== TG 22:1_18:2_18:2 ==

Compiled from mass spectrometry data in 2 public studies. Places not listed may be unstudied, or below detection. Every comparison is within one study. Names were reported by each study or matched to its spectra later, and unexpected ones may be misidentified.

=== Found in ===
  skeletal muscle (Danio rerio); 1 study
  adrenal gland (Mus musculus); 1 study
  brown adipose tissue (Mus musculus); 1 study
  ear skin (Mus musculus); 1 study
  kidney (Mus musculus); 1 study
  skeletal muscle (Mus musculus); 1 study
  small intestine (Mus musculus); 1 study
  white adipose tissue (Mus musculus); 1 study

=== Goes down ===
  Fads2 knockout vs wild type — ear skin of 8-10 week old male C57BL/6J mice — 1.8x (n=3)